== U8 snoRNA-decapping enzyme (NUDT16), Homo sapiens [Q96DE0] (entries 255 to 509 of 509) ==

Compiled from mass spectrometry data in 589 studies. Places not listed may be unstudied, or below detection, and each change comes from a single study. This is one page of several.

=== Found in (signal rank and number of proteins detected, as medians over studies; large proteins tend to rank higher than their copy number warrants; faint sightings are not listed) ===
* bone marrow stromal stem cells: no. 2500 of 3700 (1 study)
* Ishikawa cells: no. 3400 of 6800 (1 study)
* SK-OV-3 cells: no. 2900 of 4900 (1 study)
* HEK293 cells: no. 3600 of 7500 (18 studies, middle half 2500 to 4400)
* Panc-1 cells: no. 3700 of 7800 (3 studies, 2000 to 4300)
* TT cells: no. 3700 of 8100 (1 study)
* colon cancer cells: no. 3300 of 6100 (1 study)
* carotid atherosclerotic plaque: no. 2800 of 4400 (1 study)
* LS180 cells: no. 4300 of 11000 (1 study)
* 293T cells (Homo sapiens with Severe acute respiratory syndrome coronavirus 2): no. 3600 of 7600 (1 study)
* stem cell-derived cerebral organoids: no. 3100 of 5600 (1 study)
* Burkitt lymphoma tumor: no. 2900 of 4900 (1 study)
* colon: no. 3200 of 5800 (2 studies, 2600 to 3800)
* TEX cells: no. 3400 of 6800 (1 study)
* LPS141 cells: no. 3400 of 6600 (1 study)
* 293T cells: no. 3700 of 7600 (1 study)
* ovarian tumor: no. 3600 of 7300 (3 studies, 3100 to 4800)
* hepatic stellate cells: no. 3400 of 6400 (1 study)
* pancreatic stellate cells: no. 2800 of 4200 (1 study)
* CD34+ hematopoietic stem/progenitor cells: no. 3500 of 7000 (1 study)
* iPSC-derived cardiomyocyte differentiation culture: no. 2800 of 4400 (1 study)
* aortic valve: no. 2600 of 3800 (1 study)
* HPNE cells: no. 3000 of 4900 (1 study)
* SW480 cells: no. 3900 of 8200 (4 studies, 2600 to 4900)
* Mast97 cells: no. 4000 of 8700 (1 study)
* IMR-90 cells: no. 3700 of 7500 (1 study)
* temporal cortex: no. 3000 of 4800 (2 studies, 2300 to 3600)
* right atrium: no. 3100 of 5200 (2 studies, 3000 to 3300)
* Huh7 cells (Homo sapiens with SARS coronavirus): no. 3500 of 6500 (1 study)
* HCC1937 cells: no. 2700 of 4100 (1 study)
* hTERT RPE-1 cells: no. 3800 of 7800 (2 studies, 3700 to 3900)
* KYSE-270 cells: no. 4000 of 8300 (1 study)
* A375 cells: no. 3700 of 7100 (6 studies, 2700 to 5600)
* MEG-01 cells: no. 3700 of 7300 (2 studies, 3500 to 3900)
* lung tumor: no. 3500 of 6600 (3 studies, 3000 to 4900)
* LM3 cells: no. 3200 of 5300 (1 study)
* GP2d cells: no. 3400 of 6200 (1 study)
* MV4-11 cells: no. 3600 of 6700 (3 studies, 2600 to 4000)
* MCF10A cells: no. 3700 of 7400 (3 studies, 3500 to 4000)
* trophectoderm-like cells: no. 4100 of 8600 (1 study)
* PC-3 cells: no. 3600 of 6900 (7 studies, 1400 to 5100)
* Huh7 cells (Homo sapiens with Severe acute respiratory syndrome coronavirus 2): no. 3400 of 5900 (2 studies, 2900 to 3900)
* skin fibroblasts: no. 3000 of 4500 (3 studies, 2900 to 4400)
* HepG2 cells: no. 4000 of 8200 (8 studies, middle half 3500 to 4800)
* Huh7 cells: no. 3900 of 7900 (6 studies, 2100 to 4600)
* RKO cells: no. 3800 of 7300 (3 studies, 3400 to 4300)
* patient-derived tumoroids: no. 3600 of 6600 (1 study)
* SK-N-BE(2) cells (Homo sapiens with Human alphaherpesvirus 3): no. 3300 of 5600 (1 study)
* endothelial cells: no. 2900 of 4300 (1 study)
* HAP1 cells: no. 3700 of 7100 (9 studies, middle half 3200 to 4300)
* HMy2.C1R cells: no. 3900 of 7700 (1 study)
* peripheral blood leukocytes: no. 2800 of 4100 (1 study)
* MFM223 and MDA-MB-231 cells: no. 3700 of 6900 (1 study)
* K562 cells: no. 3700 of 7100 (9 studies, middle half 2500 to 4200)
* germinal vesicle oocytes: no. 3500 of 6000 (1 study)
* 2-cell embryo: no. 3500 of 6100 (1 study)
* GAMG cells: no. 3700 of 7000 (2 studies, 3500 to 4000)
* A1847 cells: no. 3000 of 4400 (1 study)
* ES-2 cells: no. 3100 of 4800 (1 study)
* WM239A cells: no. 3800 of 7200 (1 study)
* microglia: no. 3800 of 7200 (1 study)
* NCI-H1975 cells: no. 4000 of 7900 (1 study)
* U-87 MG cells: no. 4000 of 7900 (2 studies, 3300 to 4600)
* HEK293 Flp-In cells: no. 4100 of 8400 (1 study)
* HFF-1 cells (Homo sapiens with Human betaherpesvirus 5): no. 3200 of 5100 (1 study)
* NCI-H660 cells: no. 4400 of 9500 (1 study)
* lentoid bodies: no. 4200 of 8700 (1 study)
* fibroblasts: no. 3100 of 4700 (3 studies, 3000 to 4900)
* KM12 cells: no. 3700 of 6700 (1 study)
* A375R cells: no. 3400 of 5600 (1 study)
* SKM-1 cells: no. 3500 of 6000 (1 study)
* A549 cells: no. 4000 of 8000 (10 studies, middle half 3800 to 4900)
* AML blasts: no. 3500 of 5800 (2 studies, 2800 to 4100)
* PSN1 cells: no. 4300 of 8900 (1 study)
* keratinocytes: no. 3200 of 4900 (1 study)
* prefrontal cortex: no. 4200 of 8500 (1 study)
* DAOY cells: no. 3800 of 7000 (1 study)
* EGI-1 cells: no. 3500 of 5800 (1 study)
* dermal microvascular endothelial cells: no. 3800 of 6700 (2 studies, 3700 to 3800)
* LS174T cells: no. 3600 of 6000 (1 study)
* CD8+ CAR-T cells: no. 3700 of 6400 (1 study)
* urinary bladder: no. 3100 of 4600 (1 study)
* MDA-MB-231 cells: no. 3800 of 6600 (9 studies, middle half 2900 to 4300)
* EA.hy926 cells: no. 4100 of 7900 (2 studies, 3600 to 4700)
* bronchial epithelial cells (Homo sapiens with Severe acute respiratory syndrome coronavirus 2): no. 3400 of 5400 (1 study)
* skin organoid epidermis: no. 3900 of 7100 (1 study)
* HUVEC-CS cells: no. 3600 of 5900 (1 study)
* pancreatic tumor: no. 4200 of 8200 (2 studies, 3700 to 4800)
* left atrium: no. 3400 of 5300 (1 study)
* BJ-5ta cells: no. 3800 of 6400 (1 study)
* glioma stem cells: no. 4300 of 8500 (2 studies, 2200 to 6400)
* hippocampal graft (Homo sapiens with Mus musculus): no. 4100 of 7600 (1 study)
* placenta barrier model: no. 4000 of 7000 (1 study)
* cervical squamous cell carcinoma cells: no. 3800 of 6300 (1 study)
* NCI-H929 cells: no. 4400 of 8500 (1 study)
* A549 cells (Homo sapiens with Influenza B virus): no. 3500 of 5300 (1 study)
* SW620 cells: no. 4100 of 7300 (2 studies, 3300 to 4900)
* JeKo-1 cells: no. 3600 of 5500 (1 study)
* Flp-In 293 cells: no. 4200 of 7700 (1 study)
* SK-N-BE(2) cells: no. 3600 of 5600 (1 study)
* HMC3 cells: no. 4300 of 8100 (2 studies, 3500 to 5100)
* OVCAR-8 cells: no. 3800 of 6300 (2 studies, 3500 to 4200)
* U937 cells: no. 4100 of 7300 (1 study)
* GSC456 glioblastoma stem cells: no. 4000 of 7000 (1 study)
* organotypic epidermis: no. 4000 of 6700 (1 study)
* OCI-AML3 cells: no. 3800 of 6000 (1 study)
* bronchial epithelial cells (Homo sapiens with Severe acute respiratory syndrome-related coronavirus): no. 3600 of 5400 (1 study)
* Capan-2 cells: no. 3400 of 4900 (1 study)
* bronchial epithelial cells: no. 3600 of 5500 (1 study)
* SD-1 cells: no. 3700 of 5700 (1 study)
* OV231 cells: no. 4200 of 7200 (1 study)
* RCC4 cells: no. 3900 of 6300 (1 study)
* LS1034 cells: no. 4400 of 7900 (1 study)
* embryonic stem cells: no. 4800 of 9300 (2 studies, 3900 to 5700)
* H1299 cells: no. 4300 of 7300 (3 studies, 2700 to 4500)
* prostate cancer organoids: no. 4200 of 7100 (1 study)
* PNT1A cells: no. 3600 of 5300 (1 study)
* OE33 cells: no. 3700 of 5500 (1 study)
* SEM cells: no. 4500 of 8100 (1 study)
* Huh7 cells (Homo sapiens with MERS coronavirus): no. 4200 of 6900 (1 study)
* PL-21 cells: no. 3800 of 5700 (1 study)
* neural stem cells: no. 4600 of 8400 (2 studies, 3900 to 5300)
* LGG275 astrocytoma cells: no. 3700 of 5300 (1 study)
* SK-MEL-2 cells: no. 4100 of 6600 (1 study)
* testis: no. 3900 of 5700 (1 study)
* induced hepatocytes: no. 3900 of 5900 (1 study)
* kidney tubular epithelial cells: no. 4900 of 9200 (1 study)
* KCNR cells: no. 4800 of 8700 (1 study)
* BT-20 cells: no. 4000 of 6000 (2 studies, 2500 to 5500)
* lymphoma cell lines: no. 4900 of 9100 (1 study)
* MEL202 R625G-DEG cells: no. 4600 of 7900 (1 study)
* BLM cells: no. 4600 of 7700 (1 study)
* iPSC-derived midbrain progenitor cells: no. 4300 of 6700 (1 study)
* KG-1 cells: no. 4000 of 6000 (1 study)
* skin tumor: no. 4200 of 6500 (1 study)
* JJN-3 cells: no. 4800 of 8400 (1 study)
* Flp-In T-REx 293 cells: no. 4800 of 8300 (1 study)
* U1 cells (Homo sapiens with Human immunodeficiency virus 1): no. 4300 of 6400 (1 study)
* KBM-7 cells: no. 4700 of 7500 (1 study)
* NCI-H1568 cells: no. 4600 of 7200 (1 study)
* SK-MEL-147 cells: no. 4800 of 8000 (1 study)
* mesenchymal stem cells: no. 4500 of 6900 (2 studies, 4000 to 5000)
* HPAC cells: no. 4300 of 6100 (1 study)
* A549 cells (Homo sapiens with Influenza A virus): no. 4700 of 7300 (2 studies, 3500 to 5900)
* cultured breast cell line: no. 4600 of 6900 (1 study)
* osteoblasts: no. 4600 of 7100 (1 study)
* LP-1 cells: no. 5000 of 8100 (1 study)
* SKOV3-IP1 cells: no. 4400 of 6300 (1 study)
* giant cell tumor of bone cells: no. 4700 of 7000 (1 study)
* retinal pigment epithelium: no. 4700 of 7100 (1 study)
* AsPC-1 cells: no. 4600 of 6700 (1 study)
* embryoid bodies: no. 5500 of 9500 (1 study)
* HCT116 cells: no. 4700 of 7000 (6 studies, 2600 to 5900)
* SW1990 cells: no. 4700 of 7000 (1 study)
* Ewing sarcoma cells: no. 4800 of 7300 (1 study)
* osteosarcoma cells: no. 4800 of 7100 (1 study)
* valve interstitial cells: no. 5000 of 7600 (1 study)
* A-498 cells: no. 5000 of 7400 (1 study)
* foreskin fibroblasts: no. 5000 of 7200 (1 study)
* iPSC-derived neural cells: no. 5400 of 8300 (1 study)
* iPSC-derived dopaminergic neurons: no. 5800 of 8800 (1 study)
* SNU-C5 cells (Homo sapiens with Escherichia coli): no. 6000 of 9100 (1 study)
* NALM-6 cells: no. 5700 of 8100 (1 study)
* Merkel cell carcinoma xenograft tumor (Homo sapiens with Mus musculus): no. 7400 of 11000 (1 study)

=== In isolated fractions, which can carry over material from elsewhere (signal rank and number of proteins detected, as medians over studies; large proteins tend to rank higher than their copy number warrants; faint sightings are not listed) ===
* HEK293F cells, cytoplasm: no. 1500 of 5700 (1 study)
* IMR-90 cells, soluble fraction: no. 1900 of 7100 (1 study)

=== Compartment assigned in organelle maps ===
* nucleus: U2OS cells, Flp-In 293 cells, CFBE41o- cells
* cytosol: HEK293 cells, SGBS adipocytes, iPSC-CMs

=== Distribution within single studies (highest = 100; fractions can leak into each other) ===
* autonomic ganglia cancer cell lines 100, thyroid cancer cells 67, skin cancer cell lines 66, haematopoietic and lymphoid cancer cell lines 64, down to bone cancer cell lines 22
* HCC1569 cells 100, HCC70 cells 69, BT-549 cells 66, HCC1937 cells 65, down to HCC1187 cells 49
* T47D cells 100, HCC1419 cells 86, HCC38 cells 74, MDA-MB-157 cells 73, down to SUM149PT cells 47
* G-361 cells 100, SK-MEL-1 cells 91, SK-MEL-3 cells 84, SH-4 cells 72, down to A375 cells 43
* COG-LL-355h cells 100, LC4-1 cells 94, COG-LL-356h cells 90, Kasumi-10 cells 85, down to DND-41 cells 15
* COR-L24 cells 100, TT cells 69, KYSE-270 cells 62, SU.86.86 cells 15
* SK-N-AS cells 100, HEK293T cells 98, CAL-33 cells 80, Jurkat cells 29
* HuH-6 cells 100, HuH-1 cells 59, Hep3B cells 50, PH5CH hepatocytes 47, down to PLC/PRF/5 cells 16
* A431 cells 100, NCI-H1975 cells 91, BLM cells 61, SK-MEL-2 cells 55, down to NCI-H2030 cells 21
* MIA PaCa-2 cells 100, HPAC cells 43, PANC-1 cells 41, AsPC-1 cells 39, down to Panc 10.05 cells 28
* Huh-6 cells 100, HuH-1 cells 60, Hep3B cells 50, PH5CH cells 47, down to PLC/PRF/5 cells 16
* NIH:OVCAR-3 cells 100, OVSAHO cells 62, A2780 cells 62, IGROV1 cells 58, down to CaOV3 cells 18
* NOMO-1 cells 100, MOLM-16 cells 47, K562 cells 46
* fractions of MDA-MB-231 cells: large extracellular vesicles 100, small extracellular vesicles 57, blebbisomes 54, motile vesicles 36

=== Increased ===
* human 22Rv1 prostate cancer cells; PeS-9 (4 µM, 48 h) vs DMSO vehicle: 2× (n=3)
* human 22Rv1 prostate cancer cells vs human RWPE-1 benign prostate epithelial cells; 22Rv1 prostate cancer cells vs benign RWPE-1 cells, both in MEM: 1.8× (n=3)
* BRAF-inhibitor-resistant human A375R melanoma cells selected with PLX4032 vs human A375 melanoma cells; BRAF-inhibitor-resistant A375R vs parental A375, both DMSO-treated: 1.6× (n=4)
* human Calu-3 cells; SARS-CoV-2 infection (24 h) vs mock: 1.6× (n=3)
* human cerebral organoids derived from stem cells; day 43 vs day 0 of differentiation: 1.5× (n=4)
* human HCC827 lung adenocarcinoma cells; gefitinib-resistant HCC827/GR vs parental HCC827: 1.7× (n=3)
* H9 human embryonic stem cells differentiating into induced neurons by NGN2 induction; day 2 vs day 0 of neuronal differentiation: 1.8× (n=2)
* H9 human embryonic stem cells differentiating into induced neurons by NGN2 induction; day 4 vs day 0 of neuronal differentiation: 1.9× (n=2)
* H9 human embryonic stem cells differentiating into induced neurons by NGN2 induction; day 6 vs day 0 of neuronal differentiation: 1.7× (n=2)
* H9 human embryonic stem cells differentiating into induced neurons by NGN2 induction; day 8 vs day 0 of neuronal differentiation: 1.8× (n=2); this study has 2 more such comparisons
* human iPSC-derived NGN2-induced glial-free excitatory neurons (igNeurons) differentiated from iPSCs; 9 days of differentiation vs undifferentiated iPSCs: 1.5× (n=3)
* human iPSC-derived NGN2-induced glial-free excitatory neurons (igNeurons) differentiated from iPSCs; day 40 neurons vs undifferentiated iPSCs: 2.8× (n=3)
* human iPSC-derived cells carrying doxycycline-inducible NGN2, cultured feeder-free; day 7 of neuronal induction vs undifferentiated iPSCs: 1.6× (n=3)
* human jejunal enteroids derived from adult stem cells; apical-out suspension culture vs Matrigel culture, both in differentiation medium for 6 days: 2.1× (n=4)
* immortalized human KM155C25 skeletal muscle satellite cells; differentiation day 3 (72 h) vs proliferating myoblasts (day -1): 1.3× (n=3)
* immortalized human KM155C25 skeletal muscle satellite cells; differentiation day 4 (96 h) vs proliferating myoblasts (day -1): 1.4× (n=3)
* human LNCaP prostate cancer cells vs human RWPE-1 benign prostate epithelial cells; LNCaP prostate cancer cells vs benign RWPE-1 cells, both in MEM: 1.8× (n=3)
* human LUHMES cells differentiated towards neurons in culture; day 15 of differentiation vs day 0, wild type: 3.1× (n=3)
* human MCF7 breast cancer cells; long-term estrogen-deprived (LTED) vs parental, both serum-starved and unstimulated: 2.2× (n=3)
* human MCF7 breast cancer cells; long-term estrogen-deprived (LTED) cells in their own estrogen-free medium vs parental cells in normal medium: 1.8× (n=3)
* human MCF7 breast cancer cells; long-term estrogen deprivation vs parental regular medium: 2.1× (n=3)
* human MDA-MB-231BR breast cancer cells; Plasmax vs DMEM culture medium: quantified only in Plasmax (n=3)
* WHO grade I meningioma tumour tissue from patients; formalin-fixed paraffin-embedded vs fresh frozen preservation: 4.8× (n=8)
* human MM1.S multiple myeloma cells; dexamethasone vs solvent control: 2× (n=4)
* human MM1.S multiple myeloma cells; dexamethasone plus spironolactone 10 µM vs solvent control: 1.9× (n=4)
* human NCI-H2030 lung cancer cells; CDS2 knockout vs control sgRNA: 2.7× (n=4)
* human POE Ewing sarcoma cells with doxycycline-inducible EWSR1-FLI1 shRNA; doxycycline-induced EWSR1-FLI1 knockdown vs untreated: 1.6× (n=3)
* human ReNcell neural stem cells differentiated into neurons; day 8 vs day 0 of neuronal induction, 2D culture: 1.6× (n=2)
* human ReNcell neural stem cells differentiated into neurons; day 18 vs day 0 of neuronal induction, 2D culture: 1.9× (n=2)
* human ReNcell neural stem cells differentiated into neurons; day 18 vs day 0 of neuronal induction, 3D culture: 1.3× (n=2)
* human SH-SY5Y neuroblastoma cells; FT671 vs DMSO, undifferentiated: 1.8× (n=3)
* skin tape strips from adults with moderate-to-severe atopic dermatitis, abrocitinib arm; abrocitinib 4 weeks vs before treatment, lesional skin: 3× (n=11)
* sonicate fluid from arthroplasty components removed at revision surgery from people; periprosthetic joint infection vs non-infectious arthroplasty failure: 1.7× (n=24)
* human pluripotent stem cells differentiating into cerebral organoids; 8 days vs 0 min of differentiation: 1.4× (n=4)
* post-mortem middle temporal lobe grey matter from human donors; early-onset Alzheimer's disease vs age-matched cognitively unimpaired younger controls: 1.8× (n=11)

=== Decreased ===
* primary human brain microvascular endothelial cells; paraquat (100 µM, 24 h) vs untreated: 1.6× (n=3)
* pan-cytokeratin-positive keratinocytes laser-microdissected from FFPE skin biopsies of people; toxic epidermal necrolysis vs healthy skin: 1.5× (n=5)
* human HEK293 cells; MRPS27 knockout vs wild type: 2.6× (n=4)
* human HEK293 wild-type cells; hypoxia (1% O2, 1 week) vs normoxia (21% O2): 1.5× (n=3)
* human Hep3B hepatoma cells with endogenous PNPLA3 (HiBiT-tagged); PNPLA3-I148M vs wild-type PNPLA3: 1.7× (n=8)
* human HFF-1 foreskin fibroblasts; HCMV infection (72 h) vs mock, in wild-type cells: 1.5× (n=4)
* human HT-29 colorectal adenocarcinoma cells; 25 µM mitragynine (24 h) vs DMSO vehicle: 2× (n=5)
* human HT-29 colorectal adenocarcinoma cells; 50 µM mitragynine (24 h) vs DMSO vehicle: 2.4× (n=5)
* human Ff-I01 iPSCs differentiated into hepatocyte-like cells in 2D culture; day 4 of differentiation vs day 0 iPSCs: 1.4× (n=2)
* human Ff-I01 iPSCs differentiated into hepatocyte-like cells in 2D culture; day 7 of differentiation vs day 0 iPSCs: 1.5× (n=3)
* human Ff-I01 iPSCs differentiated into hepatocyte-like cells in 2D culture; day 11 of differentiation vs day 0 iPSCs: 1.4× (n=3)
* human Ff-I01 iPSCs differentiated into hepatocyte-like cells in 2D culture; day 17 of differentiation vs day 0 iPSCs: 1.4× (n=2)
* liver tissue from patients with hepatocellular carcinoma; hepatocellular carcinoma tumor vs adjacent non-tumor tissue: 1.8× (n=124)
* human LNCaP cells; compound T (48 h) vs DMSO: 1.6× (n=3)
* human MCF-7 breast cancer cells FACS-sorted from 3D spheroids; co-culture with neural progenitor cells vs spheroids alone: 1.3× (n=4)
* human MDA-MB-231 triple-negative breast cancer cells; radioresistant vs parental (radiosensitive): 1.9× (n=3)
* in vitro polarized macrophages derived from blood monocytes of healthy donors; M1 polarization (LPS + IFN-gamma) vs M2 polarization (IL-4 + IL-13): 2.2× (n=3)
* monocyte-derived myeloid cells from healthy human blood donors; CAF-induced MDSC vs immature dendritic cells: 1.9× (n=3)
* human SH-SY5Y neuroblastoma cells; retinoic acid in 10% FBS for 6 days vs undifferentiated: 1.5× (n=3)
* human SK-N-BE2 neuroblastoma cells; VZV infection (30 h) vs uninfected: 1.6× (n=4)
* human SKOV3-IP1 ovarian cancer cells; 500 nM decitabine vs untreated: 4× (n=3)
* human SW1222 colorectal cancer cells; acidic pH 6.4 vs pH 7.4, both in hypoxia: 1.5× (n=3)
* human U1 promonocytic cells latently infected with HIV-1; prostratin vs untreated: 1.5× (n=3)
* human U251 glioblastoma cells under continuous temozolomide treatment; temozolomide for 6 days vs untreated: 1.6× (n=5)

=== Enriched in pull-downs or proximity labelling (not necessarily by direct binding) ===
* streptavidin pull-downs of cell-surface proximity-labelled human MEL562 melanoma cells; TLR7 probe vs IgG control: quantified only in TLR7 probe (n=3)

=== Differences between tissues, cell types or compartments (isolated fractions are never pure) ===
* Homo sapiens A549 cells; late vs early endosomes, infected without amphotericin B: 3× higher (n=3)
* Homo sapiens CD4+ T cells; nucleus vs cytosol, resting cells: 5.7× lower (n=3)
* Homo sapiens CD4+ T cells; membrane/organelle fraction vs cytosol, resting cells: 3.6× lower (n=3)
* microdissected layers of human developing neocortex; cortical plate vs ventricular zone: 2.4× lower (n=4, technical repeats)
* Homo sapiens; cultured fibroblasts vs cultured keratinocytes: 3.3× higher (n=5)
* Homo sapiens; HCT116 vs HCT15 cells, both with BSA vehicle: 1.8× lower (n=6)
* Homo sapiens HEK293F cells; nuclear fraction vs cytoplasmic fraction: 4.3× lower (n=4)
* Homo sapiens; KURAMOCHI vs NIHOVCAR3 cells: 1.8× lower (n=6)
* Homo sapiens; KURAMOCHI vs CAOV3 cells: 2.9× higher (n=6)
* human neural stem cells; nucleus vs cytosol: 1.9× lower (n=4)
* Homo sapiens; hSYN1::dTomato+ neurons vs SOX2::EGFP+ progenitors at day 40: 1.5× lower (n=3)
* Homo sapiens; islets vs exocrine tissue, non-pregnant: 1.6× higher (n=6)
* Homo sapiens; PC3 vs 22RV1 cells, both vehicle controls in full medium: 3.2× lower (n=2)